Title: Pgrmc2 – Membrane-associated progesterone receptor component 2, Mus musculus (entries 1 to 203 of 406)

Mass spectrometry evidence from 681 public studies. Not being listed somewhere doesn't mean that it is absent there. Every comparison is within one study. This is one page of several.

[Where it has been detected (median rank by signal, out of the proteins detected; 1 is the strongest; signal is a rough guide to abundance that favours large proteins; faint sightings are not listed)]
- hepatoma cells | no. 280 of 8600 (1 study)
- liver-recruited macrophages | no. 290 of 4600 (1 study)
- pancreatic epithelial cells | no. 350 of 5400 (1 study)
- spinal cord stem cell cultures | no. 480 of 7700 (1 study)
- gonadal white adipocytes | no. 510 of 7600 (1 study)
- MIN6 cells | no. 440 of 5600 (2 studies, 420 to 470)
- cerebral microvessels | no. 320 of 2300 (1 study)
- kidney glomerulus | no. 630 of 8800 (1 study)
- gonadal adipose tissue | no. 590 of 6400 (1 study)
- gonadal white adipose tissue | no. 260 of 1000 (1 study)
- late 2-cell embryo | no. 610 of 5200 (2 studies, 540 to 680)
- late 1-cell embryo | no. 650 of 5200 (2 studies, 630 to 680)
- subcutaneous white adipose tissue | no. 730 of 6100 (3 studies, 670 to 830)
- epididymal white adipose tissue | no. 730 of 5500 (4 studies, 600 to 2200)
- brain endothelial cells | no. 700 of 4900 (4 studies, 600 to 1100)
- lung fibroblasts | no. 860 of 7100 (1 study)
- Neuro-2a cells | no. 740 of 5200 (4 studies, 640 to 940)
- J774A.1 cells | no. 800 of 5900 (1 study)
- MII oocytes | no. 750 of 5200 (3 studies, 710 to 1400)
- splenic red pulp macrophages | no. 830 of 6400 (1 study)
- oocytes and preimplantation embryos | no. 540 of 2600 (1 study)
- intestine | no. 920 of 7600 (3 studies, 160 to 1200)
- hepatocytes | no. 770 of 5300 (4 studies, 230 to 1300)
- tendon | no. 640 of 3600 (1 study)
- hippocampal neurons | no. 930 of 7300 (2 studies, 780 to 1100)
- peritoneal mast cells | no. 750 of 4700 (1 study)
- GT1-7 cells | no. 670 of 3700 (1 study)
- adipose tissue | no. 900 of 6500 (1 study)
- pancreatic cancer organoids | no. 810 of 5100 (1 study)
- C2C12 myotubes | no. 700 of 3700 (4 studies, 560 to 840)
- calvarial osteoblasts | no. 820 of 4800 (1 study)
- Paneth cells (Mus musculus with Salmonella enterica) | no. 800 of 4600 (1 study)
- macrophages | no. 880 of 5500 (2 studies, 560 to 1200)
- pulmonary artery smooth muscle cells | no. 560 of 2200 (1 study)
- pancreatic cancer cells | no. 1000 of 7100 (1 study)
- Paneth cells | no. 840 of 4600 (1 study)
- cancer-associated fibroblasts | no. 920 of 5500 (1 study)
- cardiac outflow tract | no. 990 of 6200 (1 study)
- round spermatids | no. 980 of 6100 (2 studies, 700 to 1300)
- primary hepatocytes | no. 930 of 4900 (2 studies, 500 to 1400)
- pancreas | no. 1100 of 7000 (3 studies, 880 to 1200)
- marginal zone B cells | no. 980 of 4900 (1 study)
- splenic marginal zone B cells | no. 980 of 4900 (1 study)
- superior mesenteric artery | no. 700 of 2400 (1 study)
- stomach | no. 1200 of 7700 (3 studies, 730 to 1300)
- prostate | no. 800 of 3100 (2 studies, 470 to 1100)
- cecal submucosal edema | no. 660 of 2100 (1 study)
- nucleus accumbens | no. 1100 of 5400 (1 study)
- embryonic cerebral cortex | no. 1200 of 6200 (2 studies, 420 to 1900)
- ovary | no. 1200 of 6900 (2 studies, 1100 to 1300)
- intestinal organoids | no. 1000 of 4600 (3 studies, 900 to 1100)
- glomeruli | no. 1500 of 9700 (1 study)
- pancreatic islets | no. 1100 of 5700 (6 studies, 590 to 1600)
- spinal cord neural stem cells | no. 1100 of 5400 (1 study)
- muscle-tendon junction | no. 880 of 3400 (1 study)
- submandibular gland | no. 940 of 3900 (1 study)
- NCU10K cells | no. 920 of 3600 (1 study)
- 3T3-L1 adipocytes | no. 840 of 3000 (1 study)
- embryonic fibroblasts | no. 1100 of 5300 (24 studies, middle half 950 to 1500)
- Hepa 1-6 cells | no. 1200 of 6100 (2 studies, 1100 to 1300)
- cultured microglia | no. 1300 of 7000 (1 study)
- small intestine | no. 1200 of 6000 (2 studies, 910 to 1500)
- subcutaneous adipose tissue | no. 1300 of 6200 (2 studies, 1200 to 1300)
- aorta | no. 1100 of 4400 (3 studies, 820 to 1800)
- primary myoblasts | no. 1100 of 5000 (2 studies, 880 to 1400)
- testis | no. 1200 of 5200 (9 studies, middle half 820 to 1400)
- bEnd.3 cells | no. 1200 of 5300 (2 studies, 1100 to 1300)
- skeletal muscle fibers | no. 720 of 1800 (1 study)
- 4-cell embryo | no. 760 of 2000 (3 studies, 550 to 880)
- natural killer cells | no. 1100 of 4600 (2 studies, 810 to 1500)
- pericytes | no. 1200 of 5000 (1 study)
- brown adipose tissue | no. 1100 of 4500 (10 studies, middle half 850 to 1400)
- RAW264.7 cells | no. 1200 of 5100 (4 studies, 980 to 1700)
- EpH4 cells | no. 740 of 1800 (1 study)
- thymus | no. 1500 of 7800 (3 studies, 1200 to 1600)
- visceral adipose tissue | no. 1400 of 6300 (2 studies, 1300 to 1400)
- 8-cell embryo | no. 860 of 2400 (3 studies, 830 to 1400)
- inhibitory forebrain neurons | no. 1100 of 3800 (1 study)
- monocytic MDSCs | no. 760 of 1900 (1 study)
- fibroblasts | no. 1400 of 6400 (2 studies, 1300 to 1500)
- podocytes | no. 1300 of 5500 (2 studies, 1100 to 1600)
- intestinal crypt (Paneth cell-enriched) | no. 560 of 1000 (1 study)
- jejunum | no. 1300 of 5400 (3 studies, 880 to 1600)
- alveolar type 2 cells | no. 1100 of 3700 (1 study)
- NIH-3T3 cells | no. 1300 of 4900 (7 studies, 920 to 2500)
- retina | no. 1200 of 4400 (13 studies, middle half 1000 to 1900)
- skin fibroblasts | no. 1400 of 5400 (1 study)
- small intestine epithelium | no. 1200 of 4200 (2 studies)
- thoracic aorta | no. 1700 of 7900 (1 study)
- morula | no. 1200 of 4300 (2 studies, 1100 to 1400)
- sciatic nerve | no. 1500 of 6400 (5 studies, 800 to 1900)
- embryo | no. 1400 of 5400 (2 studies, 570 to 2200)
- metaphase II oocytes | no. 770 of 1600 (1 study)
- muscle stem cells | no. 1500 of 5900 (2 studies, 1100 to 1800)
- full-grown oocytes | no. 1100 of 3200 (2 studies, 950 to 1200)
- cortical neurons | no. 1300 of 4900 (9 studies, middle half 940 to 1900)
- lymph node fibroblastic reticular cells | no. 1000 of 2800 (1 study)
- aortic root | no. 960 of 2400 (1 study)
- cortical cultures (Mus musculus with Human alphaherpesvirus 1) | no. 1200 of 4100 (1 study)
- blastocyst | no. 1300 of 4400 (3 studies, 770 to 1800)
- intestinal crypts | no. 1200 of 3800 (2 studies, 470 to 1900)
- gastric epithelial cells | no. 1300 of 4400 (1 study)
- CGR8 cells | no. 1500 of 6000 (1 study)
- midbrain | no. 1400 of 5100 (1 study)
- Pfa1 cells | no. 1300 of 4100 (1 study)
- mast cells | no. 1600 of 6600 (1 study)
- cortical cultures | no. 1300 of 4200 (1 study)
- γδT17 cells | no. 1600 of 6100 (1 study)
- sublingual gland | no. 1200 of 3900 (1 study)
- 1-cell embryo | no. 900 of 2000 (2 studies, 780 to 1000)
- hypothalamus | no. 1600 of 6200 (6 studies, 590 to 2000)
- 2-cell embryo | no. 870 of 1800 (2 studies, 770 to 970)
- microglia | no. 1600 of 6000 (9 studies, middle half 1100 to 1800)
- skeletal muscle | no. 1200 of 3700 (11 studies, middle half 960 to 1500)
- striatum | no. 1500 of 5700 (7 studies, 840 to 2400)
- tenocytes | no. 1600 of 6200 (1 study)
- activated splenocytes | no. 1500 of 5000 (1 study)
- astrocytes | no. 1700 of 6800 (2 studies, 780 to 2600)
- Hoxb8-derived macrophages | no. 1500 of 5100 (2 studies, 1200 to 1700)
- kidney tubules | no. 1600 of 6100 (2 studies, 1500 to 1700)
- activated B cells | no. 1800 of 7800 (2 studies, 1400 to 2200)
- corpus callosum | no. 1500 of 5100 (2 studies, 1300 to 1700)
- liver | no. 1500 of 4800 (84 studies, middle half 810 to 1900)
- Y1 cells | no. 1200 of 3400 (1 study)
- hematopoietic progenitor cells | no. 1700 of 6600 (1 study)
- cultured hippocampal neurons | no. 1400 of 4400 (1 study)
- bone marrow-derived macrophages | no. 1700 of 6100 (9 studies, middle half 1200 to 2000)
- CLU177 cells | no. 1400 of 4100 (1 study)
- peritoneal macrophages | no. 1800 of 6800 (1 study)
- cerebellum | no. 1700 of 6000 (7 studies, 760 to 2400)
- spinal cord macrophages | no. 2000 of 8400 (1 study)
- lung | no. 1600 of 5700 (19 studies, middle half 940 to 2400)
- rod photoreceptors | no. 700 of 1100 (1 study)
- back skin | no. 1300 of 3600 (1 study)
- oocytes | no. 1300 of 3600 (4 studies, 1000 to 1800)
- renal proximal tubule cells | no. 990 of 2000 (1 study)
- glomerular endothelial cells | no. 1400 of 4000 (1 study)
- peritoneal exudate cells | no. 1500 of 4700 (1 study)
- CD4+ T cells | no. 1700 of 6100 (9 studies, middle half 1300 to 1900)
- intestinal epithelial cells | no. 1900 of 7300 (1 study)
- spermatocytes | no. 1900 of 7000 (1 study)
- forebrain | no. 2000 of 7600 (1 study)
- C2C12 cells | no. 1800 of 6100 (2 studies, 1400 to 2100)
- right ventricle | no. 1600 of 4900 (3 studies, 1400 to 3200)
- trachea | no. 810 of 1300 (1 study)
- RAW264.7 cells (Mus musculus with Streptococcus suis) | no. 1200 of 2800 (1 study)
- cortex | no. 1700 of 5400 (2 studies, 1000 to 2400)
- mesangial cells | no. 1300 of 3500 (1 study)
- ileum | no. 1800 of 6100 (1 study)
- dorsal root ganglion | no. 2000 of 7900 (3 studies, 1800 to 2400)
- BMA3.1A7 cells | no. 1700 of 5500 (1 study)
- cytotoxic T cells | no. 1900 of 6600 (5 studies, 1200 to 2100)
- distal colon | no. 1800 of 6000 (1 study)
- circle of Willis | no. 1500 of 4000 (1 study)
- gastruloids | no. 1700 of 5000 (1 study)
- lung neutrophils | no. 1500 of 4000 (2 studies, 1400 to 1600)
- brainstem | no. 1700 of 5000 (2 studies, 1500 to 1800)
- BV-2 cells | no. 1900 of 6200 (3 studies, 1500 to 2400)
- MPC3 cells | no. 1200 of 2500 (1 study)
- large intestine | no. 2000 of 7300 (1 study)
- skin | no. 1200 of 2700 (3 studies, 750 to 1600)
- small cell lung cancer cells | no. 1800 of 5700 (1 study)
- sperm | no. 1600 of 4600 (2 studies)
- dentate gyrus | no. 1500 of 3800 (2 studies, 1400 to 1600)
- hippocampal CA pyramidal cell layer | no. 1500 of 3800 (1 study)
- immortalized bone marrow-derived macrophages | no. 1600 of 4300 (4 studies, 1200 to 2100)
- spleen B cells | no. 1800 of 5900 (2 studies, 1400 to 2300)
- mini-oocytes | no. 1900 of 6000 (1 study)
- T-cell blasts | no. 1600 of 4100 (1 study)
- granulosa cells | no. 1400 of 3200 (1 study)
- alveolar macrophages | no. 1600 of 4000 (1 study)
- brain | no. 1900 of 5800 (33 studies, middle half 1500 to 2500)
- LM3 cells | no. 1900 of 5800 (1 study)
- T cells | no. 1900 of 6100 (3 studies, 1100 to 2600)
- lacrimal gland | no. 950 of 1500 (1 study)
- hippocampus | no. 1700 of 4800 (32 studies, middle half 1500 to 2100)
- bone marrow inflammatory monocytes | no. 2000 of 6700 (1 study)
- MEF cells | no. 1800 of 5100 (1 study)
- frontal cortex | no. 1900 of 5400 (2 studies, 1700 to 2000)
- forebrain excitatory neurons | no. 1700 of 4700 (1 study)
- left ventricle | no. 1800 of 4900 (4 studies, 1500 to 3100)
- MutuDC cells | no. 2100 of 6400 (1 study)
- spleen | no. 2000 of 6300 (12 studies, middle half 1300 to 2300)
- lung tumor | no. 1800 of 5000 (2 studies, 1600 to 2100)
- proximal colon | no. 2000 of 5900 (1 study)
- germinal vesicle oocytes | no. 1600 of 3800 (2 studies, 840 to 2300)
- kidney | no. 2000 of 5700 (19 studies, middle half 1500 to 2200)
- right atrium | no. 1900 of 5500 (2 studies, 1100 to 2800)
- AML cells | no. 1900 of 5600 (1 study)
- neural retina | no. 2100 of 6200 (2 studies, 1600 to 2600)
- paw skin | no. 2200 of 6900 (2 studies, 2000 to 2400)
- liver sinusoidal endothelial cells | no. 2100 of 6500 (1 study)
- spinal cord | no. 1500 of 3300 (3 studies, 1000 to 2000)
- left atrium | no. 1900 of 5300 (2 studies, 1000 to 2800)
- heart | no. 1700 of 4100 (27 studies, middle half 1400 to 2300)
- bone marrow-derived dendritic cells | no. 1400 of 2900 (2 studies, 1400 to 1500)
- gastrocnemius muscle | no. 1600 of 3800 (4 studies, 1600 to 1700)
- cardiomyocytes | no. 2000 of 5800 (2 studies, 1500 to 2600)
- tibialis anterior muscle | no. 1300 of 2500 (2 studies, 1300 to 1400)
- ML-1 cells | no. 2300 of 7000 (1 study)
- CD8+ T cells | no. 2200 of 6600 (13 studies, middle half 1500 to 2500)
- bone marrow | no. 1800 of 4400 (4 studies, 1400 to 2200)
- cerebral cortex | no. 2000 of 5600 (10 studies, middle half 1900 to 2700)